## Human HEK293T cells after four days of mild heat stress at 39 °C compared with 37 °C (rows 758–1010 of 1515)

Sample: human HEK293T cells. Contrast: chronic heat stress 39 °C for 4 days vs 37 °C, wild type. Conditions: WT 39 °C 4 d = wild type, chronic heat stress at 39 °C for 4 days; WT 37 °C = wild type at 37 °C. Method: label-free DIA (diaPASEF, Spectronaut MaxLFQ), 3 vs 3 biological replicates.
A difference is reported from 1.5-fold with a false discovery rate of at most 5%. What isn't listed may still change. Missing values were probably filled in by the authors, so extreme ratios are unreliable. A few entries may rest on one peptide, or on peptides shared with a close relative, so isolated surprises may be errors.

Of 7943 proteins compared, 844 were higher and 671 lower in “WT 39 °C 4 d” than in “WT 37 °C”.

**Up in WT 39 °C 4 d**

| gene name | accession | protein | fold |
| --- | --- | --- | --- |
| POMGNT1 | Q8WZA1 | Protein O-linked-mannose beta-1,2-N-acetylglucosaminyltransferase 1 | 1.8x |
| CLIP2 | Q9UDT6 | CAP-Gly domain-containing linker protein 2 | 1.8x |
| LPIN1 | Q14693 | Phosphatidate phosphatase LPIN1 | 1.8x |
| RHOT1 | Q8IXI2 | Mitochondrial Rho GTPase 1 | 1.8x |
| RNF13 | O43567 | E3 ubiquitin-protein ligase RNF13 | 1.8x |
| HSD17B11 | Q8NBQ5 | Estradiol 17-beta-dehydrogenase 11 | 1.8x |
| HOXC13 | P31276 | Homeobox protein Hox-C13 | 1.8x |
| FAM83D | Q9H4H8 | Protein FAM83D | 1.8x |
| CCDC8 | Q9H0W5 | Coiled-coil domain-containing protein 8 | 1.8x |
| GGCX | P38435 | Vitamin K-dependent gamma-carboxylase | 1.8x |
| PAAT | Q9H8K7 | ATPase PAAT | 1.8x |
| VIM | P08670 | Vimentin | 1.8x |
| SKI | P12755 | Ski oncogene | 1.8x |
| ALDH6A1 | Q02252 | Methylmalonate-semialdehyde/malonate-semialdehyde dehydrogenase [acylating], mitochondrial | 1.8x |
| S100A10 | P60903 | Protein S100-A10 | 1.8x |
| LRRC8A | Q8IWT6 | Volume-regulated anion channel subunit LRRC8A | 1.8x |
| SMIM1 | B2RUZ4 | Small integral membrane protein 1 | 1.8x |
| HIBADH | P31937 | 3-hydroxyisobutyrate dehydrogenase, mitochondrial | 1.8x |
| RTN2 | O75298 | Reticulon-2 | 1.8x |
| ORMDL3 | Q8N138 | ORM1-like protein 3 | 1.8x |
| TRIM3 | O75382 | Tripartite motif-containing protein 3 | 1.8x |
| B4GALT4 | O60513 | Beta-1,4-galactosyltransferase 4 | 1.8x |
| CDCA7 | Q9BWT1 | Cell division cycle-associated protein 7 | 1.8x |
| PWWP3A | Q2TAK8 | PWWP domain-containing DNA repair factor 3A | 1.8x |
| C16orf87 | Q6PH81 | UPF0547 protein C16orf87 | 1.8x |
| SUFU | Q9UMX1 | Suppressor of fused homolog | 1.8x |
| ICAM5 | Q9UMF0 | Intercellular adhesion molecule 5 | 1.8x |
| PTGFRN | Q9P2B2 | Prostaglandin F2 receptor negative regulator | 1.8x |
| DACH1 | Q9UI36 | Dachshund homolog 1 | 1.8x |
| EIF4EBP2 | Q13542 | Eukaryotic translation initiation factor 4E-binding protein 2 | 1.8x |
| PTPRF | P10586 | Receptor-type tyrosine-protein phosphatase F | 1.8x |
| MYEF2 | A0A0A0MR39 | Myelin expression factor 2 | 1.8x |
| CES3 | Q6UWW8 | Carboxylesterase 3 | 1.8x |
| ZNF703 | Q9H7S9 | Zinc finger protein 703 | 1.8x |
| EPHB4 | P54760 | Ephrin type-B receptor 4 | 1.8x |
| HOOK2 | Q96ED9 | Protein Hook homolog 2 | 1.8x |
| TMCC3 | Q9ULS5 | Transmembrane and coiled-coil domain protein 3 | 1.8x |
| ACSS3 | Q9H6R3 | Acyl-CoA synthetase short-chain family member 3, mitochondrial | 1.8x |
| TMEM256 | Q8N2U0 | Transmembrane protein 256 | 1.8x |
| PPP1R18 | Q6NYC8 | Phostensin | 1.8x |
| TYK2 | P29597 | Non-receptor tyrosine-protein kinase TYK2 | 1.8x |
| AGPAT3 | Q9NRZ7 | 1-acyl-sn-glycerol-3-phosphate acyltransferase gamma | 1.8x |
| HSPA6 | P17066 | Heat shock 70 kDa protein 6 | 1.8x |
| CALU | O43852 | Calumenin | 1.8x |
| CTSH | P09668 | Pro-cathepsin H | 1.8x |
| REPS2 | Q8NFH8 | RalBP1-associated Eps domain-containing protein 2 | 1.8x |
| HSPA13 | P48723 | Heat shock 70 kDa protein 13 | 1.8x |
| GNPAT | O15228 | Dihydroxyacetone phosphate acyltransferase | 1.8x |
| BTBD2 | Q9BX70 | BTB/POZ domain-containing protein 2 | 1.8x |
| PLD3 | Q8IV08 | 5'-3' exonuclease PLD3 | 1.8x |
| ENPP4 | Q9Y6X5 | Bis(5'-adenosyl)-triphosphatase ENPP4 | 1.8x |
| SDCBP | O00560 | Syntenin-1 | 1.8x |
| VANGL2 | Q9ULK5 | Vang-like protein 2 | 1.8x |
| KDM5B | Q9UGL1 | Lysine-specific demethylase 5B | 1.8x |
| UBE3B | Q7Z3V4 | Ubiquitin-protein ligase E3B | 1.8x |
| RAB18 | Q9NP72 | Ras-related protein Rab-18 | 1.8x |
| FZD2 | Q14332 | Frizzled-2 | 1.8x |
| DCUN1D3 | Q8IWE4 | DCN1-like protein 3 | 1.8x |
| ZFTRAF1 | P0DTL6 | Zinc finger TRAF-type-containing protein 1 | 1.8x |
| CNPY4 | Q8N129 | Protein canopy homolog 4 | 1.8x |
| H1-0 | P07305 | Histone H1.0 | 1.8x |
| ZFAND6 | Q6FIF0 | AN1-type zinc finger protein 6 | 1.8x |
| ARMC7 | Q9H6L4 | Armadillo repeat-containing protein 7 | 1.8x |
| FUCA1 | P04066 | Tissue alpha-L-fucosidase | 1.8x |
| SENP6 | Q9GZR1 | Sentrin-specific protease 6 | 1.8x |
| KRT18 | P05783 | Keratin, type I cytoskeletal 18 | 1.8x |
| TM2D2 | Q9BX73 | TM2 domain-containing protein 2 | 1.8x |
| OSTM1 | Q86WC4 | Osteopetrosis-associated transmembrane protein 1 | 1.8x |
| NCBP2AS2 | Q69YL0 | Protein NCBP2AS2 | 1.8x |
| KLF12 | Q9Y4X4 | Krueppel-like factor 12 | 1.8x |
| SPTLC2 | O15270 | Serine palmitoyltransferase 2 | 1.8x |
| TGFBR1 | P36897 | TGF-beta receptor type-1 | 1.8x |
| MFSD10 | Q14728 | Major facilitator superfamily domain-containing protein 10 | 1.8x |
| TBCD | I3L0V3 | Tubulin-specific chaperone D | 1.7x |
| TCF3 | P15923 | Transcription factor E2-alpha | 1.7x |
| MAVS | Q7Z434 | Mitochondrial antiviral-signaling protein | 1.7x |
| FKBP7 | Q9Y680 | Peptidyl-prolyl cis-trans isomerase FKBP7 | 1.7x |
| ZMYND11 | Q15326 | Zinc finger MYND domain-containing protein 11 | 1.7x |
| ISCA1 | Q9BUE6 | Iron-sulfur cluster assembly 1 homolog, mitochondrial | 1.7x |
| TAP2 | Q03519 | Antigen peptide transporter 2 | 1.7x |
| COQ8A | Q8NI60 | Atypical kinase COQ8A, mitochondrial | 1.7x |
| CPNE2 | Q96FN4 | Copine-2 | 1.7x |
| RNF5 | Q99942 | E3 ubiquitin-protein ligase RNF5 | 1.7x |
| NKIRAS1 | Q9NYS0 | NF-kappa-B inhibitor-interacting Ras-like protein 1 | 1.7x |
| ATAD2B | Q9ULI0 | ATPase family AAA domain-containing protein 2B | 1.7x |
| LEMD2 | Q8NC56 | LEM domain-containing protein 2 | 1.7x |
| SCD5 | Q86SK9 | Stearoyl-CoA desaturase 5 | 1.7x |
| PEX7 | O00628 | Peroxisomal targeting signal 2 receptor | 1.7x |
| LPCAT1 | Q8NF37 | Lysophosphatidylcholine acyltransferase 1 | 1.7x |
| JAK1 | P23458 | Tyrosine-protein kinase JAK1 | 1.7x |
| LAMC1 | P11047 | Laminin subunit gamma-1 | 1.7x |
| MINPP1 | Q9UNW1 | Multiple inositol polyphosphate phosphatase 1 | 1.7x |
| COL4A1 | P02462 | Collagen alpha-1(IV) chain | 1.7x |
| PTPRK | Q15262 | Receptor-type tyrosine-protein phosphatase kappa | 1.7x |
| GLT8D1 | Q68CQ7 | Glycosyltransferase 8 domain-containing protein 1 | 1.7x |
| DHRS7 | Q9Y394 | Dehydrogenase/reductase SDR family member 7 | 1.7x |
| PNPLA8 | Q9NP80 | Calcium-independent phospholipase A2-gamma | 1.7x |
| COLEC12 | Q5KU26 | Collectin-12 | 1.7x |
| BRPF3 | Q9ULD4 | Bromodomain and PHD finger-containing protein 3 | 1.7x |
| NCAM1 | H7BYX6 | Neural cell adhesion molecule 1 | 1.7x |
| EPDR1 | Q9UM22 | Mammalian ependymin-related protein 1 | 1.7x |
| AGRN | O00468 | Agrin | 1.7x |
| RHOC | P08134 | Rho-related GTP-binding protein RhoC | 1.7x |
| ATAD2 | Q6PL18 | ATPase family AAA domain-containing protein 2 | 1.7x |
| EPHA7 | Q15375 | Ephrin type-A receptor 7 | 1.7x |
| GOLGA4 | Q13439 | Golgin subfamily A member 4 | 1.7x |
| NME3 | Q13232 | Nucleoside diphosphate kinase 3 | 1.7x |
| OAT | P04181 | Ornithine aminotransferase, mitochondrial | 1.7x |
| HSDL1 | Q3SXM5 | Inactive hydroxysteroid dehydrogenase-like protein 1 | 1.7x |
| MYH14 | Q7Z406 | Myosin-14 | 1.7x |
| BANP | E9PJI6 | Protein BANP | 1.7x |
| AGPAT1 | Q99943 | 1-acyl-sn-glycerol-3-phosphate acyltransferase alpha | 1.7x |
| SLC12A7 | Q9Y666 | Solute carrier family 12 member 7 | 1.7x |
| PITPNM1 | O00562 | Membrane-associated phosphatidylinositol transfer protein 1 | 1.7x |
| MANF | P55145 | Mesencephalic astrocyte-derived neurotrophic factor | 1.7x |
| GTF2B | Q00403 | Transcription initiation factor IIB | 1.7x |
| PHPT1 | Q9NRX4 | 14 kDa phosphohistidine phosphatase | 1.7x |
| MAGED1 | Q9Y5V3 | Melanoma-associated antigen D1 | 1.7x |
| GTPBP8 | Q8N3Z3 | GTP-binding protein 8 | 1.7x |
| TPST1 | O60507 | Protein-tyrosine sulfotransferase 1 | 1.7x |
| DAAM2 | Q86T65 | Disheveled-associated activator of morphogenesis 2 | 1.7x |
| GAA | P10253 | Lysosomal alpha-glucosidase | 1.7x |
| CTSA | P10619 | Lysosomal protective protein | 1.7x |
| CANT1 | Q8WVQ1 | Soluble calcium-activated nucleotidase 1 | 1.7x |
| MPRIP | Q6WCQ1 | Myosin phosphatase Rho-interacting protein | 1.7x |
| IRS4 | O14654 | Insulin receptor substrate 4 | 1.7x |

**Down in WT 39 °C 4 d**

| gene name | accession | description | fold |
| --- | --- | --- | --- |
| KNTC1 | P50748 | Kinetochore-associated protein 1 | 1.7x |
| GNG4 | P50150 | Guanine nucleotide-binding protein G(I)/G(S)/G(O) subunit gamma-4 | 1.7x |
| HSCB | Q8IWL3 | Iron-sulfur cluster co-chaperone protein HscB | 1.7x |
| EIF2B3 | Q9NR50 | Translation initiation factor eIF2B subunit gamma | 1.7x |
| GFOD2 | Q3B7J2 | Glucose-fructose oxidoreductase domain-containing protein 2 | 1.7x |
| DCUN1D5 | Q9BTE7 | DCN1-like protein 5 | 1.7x |
| LARS1 | Q9P2J5 | Leucine--tRNA ligase, cytoplasmic | 1.7x |
| DXO | O77932 | Decapping and exoribonuclease protein | 1.7x |
| SHMT1 | P34896 | Serine hydroxymethyltransferase, cytosolic | 1.7x |
| NTMT1 | Q9BV86 | N-terminal Xaa-Pro-Lys N-methyltransferase 1 | 1.7x |
| NOP14 | P78316 | Nucleolar protein 14 | 1.7x |
| UBXN6 | Q9BZV1 | UBX domain-containing protein 6 | 1.7x |
| TGS1 | Q96RS0 | Trimethylguanosine synthase | 1.7x |
| TATDN3 | Q17R31 | Deoxyribonuclease TATDN3 | 1.7x |
| POLR3K | Q9Y2Y1 | DNA-directed RNA polymerase III subunit RPC10 | 1.7x |
| HSPA14 | Q0VDF9 | Heat shock 70 kDa protein 14 | 1.7x |
| HLTF | Q14527 | Helicase-like transcription factor | 1.7x |
| TDRD3 | Q9H7E2 | Tudor domain-containing protein 3 | 1.7x |
| A0A0B4J2A0 | A0A0B4J2A0 | FGGY_N domain-containing protein | 1.7x |
| IFT46 | Q9NQC8 | Intraflagellar transport protein 46 homolog | 1.7x |
| ISG20L2 | Q9H9L3 | Interferon-stimulated 20 kDa exonuclease-like 2 | 1.7x |
| FAM107B | Q9H098 | Protein FAM107B | 1.7x |
| CMSS1 | Q9BQ75 | Protein CMSS1 | 1.7x |
| TRUB1 | Q8WWH5 | Pseudouridylate synthase TRUB1 | 1.7x |
| RAD18 | Q9NS91 | E3 ubiquitin-protein ligase RAD18 | 1.7x |
| CWF19L1 | Q69YN2 | CWF19-like protein 1 | 1.7x |
| DDX21 | Q9NR30 | Nucleolar RNA helicase 2 | 1.7x |
| ERI1 | Q8IV48 | 3'-5' exoribonuclease 1 | 1.7x |
| ELP3 | Q9H9T3 | Elongator complex protein 3 | 1.7x |
| POP1 | Q99575 | Ribonucleases P/MRP protein subunit POP1 | 1.7x |
| RPAIN | Q86UA6 | RPA-interacting protein | 1.7x |
| EIF2B4 | Q9UI10 | Translation initiation factor eIF2B subunit delta | 1.7x |
| SMC5 | Q8IY18 | Structural maintenance of chromosomes protein 5 | 1.7x |
| ATXN2L | Q8WWM7 | Ataxin-2-like protein | 1.7x |
| CTU2 | Q2VPK5 | Cytoplasmic tRNA 2-thiolation protein 2 | 1.7x |
| SLC1A5 | Q15758 | Neutral amino acid transporter B(0) | 1.7x |
| SLC7A3 | Q8WY07 | Cationic amino acid transporter 3 | 1.7x |
| PIGQ | Q9BRB3 | Phosphatidylinositol N-acetylglucosaminyltransferase subunit Q | 1.6x |
| AMMECR1L | Q6DCA0 | AMMECR1-like protein | 1.6x |
| CDC45 | O75419 | Cell division control protein 45 homolog | 1.6x |
| MPI | P34949 | Mannose-6-phosphate isomerase | 1.6x |
| EPHA3 | P29320 | Ephrin type-A receptor 3 | 1.6x |
| GART | P22102 | Trifunctional purine biosynthetic protein adenosine-3 | 1.6x |
| PITPNA | Q00169 | Phosphatidylinositol transfer protein alpha isoform | 1.6x |
| ADISSP | Q9GZN8 | Adipose-secreted signaling protein | 1.6x |
| COX7A2L | O14548 | Cytochrome c oxidase subunit 7A2-like, mitochondrial | 1.6x |
| RPP21 | Q9H633 | Ribonuclease P protein subunit p21 | 1.6x |
| TRIP13 | Q15645 | Pachytene checkpoint protein 2 homolog | 1.6x |
| CLUH | A0A494C0R8 | Clustered mitochondria protein homolog | 1.6x |
| NAA38 | Q9BRA0 | N-alpha-acetyltransferase 38, NatC auxiliary subunit | 1.6x |
| EIF1 | P41567 | Eukaryotic translation initiation factor 1 | 1.6x |
| RNF166 | Q96A37 | E3 ubiquitin-protein ligase RNF166 | 1.6x |
| CASP8 | Q14790 | Caspase-8 | 1.6x |
| SEC11C | Q9BY50 | Signal peptidase complex catalytic subunit SEC11C | 1.6x |
| C15orf40 | Q8WUR7 | UPF0235 protein C15orf40 | 1.6x |
| PLS3 | P13797 | Plastin-3 | 1.6x |
| SELENOH | Q8IZQ5 | Selenoprotein H | 1.6x |
| PA2G4 | Q9UQ80 | Proliferation-associated protein 2G4 | 1.6x |
| DDHD2 | O94830 | Triacylglycerol hydrolase DDHD2 | 1.6x |
| ACTR8 | Q9H981 | Actin-related protein 8 | 1.6x |
| PUS7L | Q9H0K6 | Pseudouridylate synthase PUS7L | 1.6x |
| TRIT1 | Q9H3H1 | tRNA dimethylallyltransferase | 1.6x |
| AATF | Q9NY61 | Protein AATF | 1.6x |
| ACP6 | Q9NPH0 | Lysophosphatidic acid phosphatase type 6 | 1.6x |
| EMG1 | Q92979 | Ribosomal RNA small subunit methyltransferase NEP1 | 1.6x |
| TTL | Q8NG68 | Tubulin--tyrosine ligase | 1.6x |
| NAA20 | P61599 | N-alpha-acetyltransferase 20 | 1.6x |
| SLU7 | O95391 | Pre-mRNA-splicing factor SLU7 | 1.6x |
| DNPEP | Q9ULA0 | Aspartyl aminopeptidase | 1.6x |
| CDV3 | Q9UKY7 | Protein CDV3 homolog | 1.6x |
| GLRX2 | Q9NS18 | Glutaredoxin-2, mitochondrial | 1.6x |
| UBE2M | P61081 | NEDD8-conjugating enzyme Ubc12 | 1.6x |
| AP5S1 | Q9NUS5 | AP-5 complex subunit sigma-1 | 1.6x |
| DDX52 | Q9Y2R4 | Probable ATP-dependent RNA helicase DDX52 | 1.6x |
| C19orf47 | Q8N9M1 | Uncharacterized protein C19orf47 | 1.6x |
| DUS2 | Q9NX74 | tRNA-dihydrouridine(20) synthase [NAD(P)+]-like | 1.6x |
| WDR19 | Q8NEZ3 | WD repeat-containing protein 19 | 1.6x |
| KATNA1 | O75449 | Katanin p60 ATPase-containing subunit A1 | 1.6x |
| DONSON | Q9NYP3 | Protein downstream neighbor of Son | 1.6x |
| TENT4B | G4U4J3 | PAP associated domain containing 5 | 1.6x |
| PPIL1 | Q9Y3C6 | Peptidyl-prolyl cis-trans isomerase-like 1 | 1.6x |
| RPL13A | P40429 | Large ribosomal subunit protein uL13 | 1.6x |
| ZNF330 | Q9Y3S2 | Zinc finger protein 330 | 1.6x |
| UCHL3 | A0A087WTB8 | Ubiquitin carboxyl-terminal hydrolase | 1.6x |
| RPF1 | Q9H9Y2 | Ribosome production factor 1 | 1.6x |
| RPS27 | P42677 | Small ribosomal subunit protein eS27 | 1.6x |
| POLR3A | O14802 | DNA-directed RNA polymerase III subunit RPC1 | 1.6x |
| EIF2B5 | Q13144 | Translation initiation factor eIF2B subunit epsilon | 1.6x |
| ATIC | P31939 | Bifunctional purine biosynthesis protein ATIC | 1.6x |
| DIS3 | Q9Y2L1 | Exosome complex exonuclease RRP44 | 1.6x |
| SRBD1 | Q8N5C6 | S1 RNA-binding domain-containing protein 1 | 1.6x |
| CYTH1 | Q15438 | Cytohesin-1 | 1.6x |
| AXIN1 | O15169 | Axin-1 | 1.6x |
| IDI1 | Q13907 | Isopentenyl-diphosphate Delta-isomerase 1 | 1.6x |
| PARN | O95453 | Poly(A)-specific ribonuclease PARN | 1.6x |
| RANBP1 | P43487 | Ran-specific GTPase-activating protein | 1.6x |
| MAPKAPK3 | Q16644 | MAP kinase-activated protein kinase 3 | 1.6x |
| RPL19 | P84098 | Large ribosomal subunit protein eL19 | 1.6x |
| SLC25A32 | Q9H2D1 | Solute carrier family 25 member 32 | 1.6x |
| DTX2 | Q86UW9 | Probable E3 ubiquitin-protein ligase DTX2 | 1.6x |
| RAMACL/RAMAC | A0A3B3IU46 | RNA guanine-N7 methyltransferase-activating subunit-like protein | 1.6x |
| ABCE1 | P61221 | ATP-binding cassette sub-family E member 1 | 1.6x |
| THEM4 | Q5T1C6 | Acyl-coenzyme A thioesterase THEM4 | 1.6x |
| ERAL1 | O75616 | GTPase Era, mitochondrial | 1.6x |
| LENG9 | Q96B70 | Leukocyte receptor cluster member 9 | 1.6x |
| EPRS1 | P07814 | Bifunctional glutamate/proline--tRNA ligase | 1.6x |
| PACC1 | Q9H813 | Proton-activated chloride channel | 1.6x |
| NSUN4 | Q96CB9 | 5-cytosine rRNA methyltransferase NSUN4 | 1.6x |
| ETF1 | P62495 | Eukaryotic peptide chain release factor subunit 1 | 1.6x |
| EML1 | O00423 | Echinoderm microtubule-associated protein-like 1 | 1.6x |
| CTIF | O43310 | CBP80/20-dependent translation initiation factor | 1.6x |
| ITFG2 | Q969R8 | KICSTOR complex protein ITFG2 | 1.6x |
| PSMG3 | Q9BT73 | Proteasome assembly chaperone 3 | 1.6x |
| RPL7L1 | Q6DKI1 | Ribosomal protein uL30-like | 1.6x |
| BRIP1 | Q9BX63 | Fanconi anemia group J protein | 1.6x |
| LRWD1 | Q9UFC0 | Leucine-rich repeat and WD repeat-containing protein 1 | 1.6x |
| SEPHS2 | Q99611 | Selenide, water dikinase 2 | 1.6x |
| GGPS1 | O95749 | Geranylgeranyl pyrophosphate synthase | 1.6x |
| SFXN2 | Q96NB2 | Sideroflexin-2 | 1.6x |
| ACAD10 | Q6JQN1 | Acyl-CoA dehydrogenase family member 10 | 1.6x |
| PPAN | Q9NQ55 | Suppressor of SWI4 1 homolog | 1.6x |
| PARG | Q86W56 | Poly(ADP-ribose) glycohydrolase | 1.6x |
| NEU3 | Q9UQ49 | Sialidase-3 | 1.6x |
| CA2 | P00918 | Carbonic anhydrase 2 | 1.6x |
| RPL37A | P61513 | Large ribosomal subunit protein eL43 | 1.6x |
| NAA50 | Q9GZZ1 | N-alpha-acetyltransferase 50 | 1.6x |
| FASTKD1 | Q53R41 | FAST kinase domain-containing protein 1, mitochondrial | 1.6x |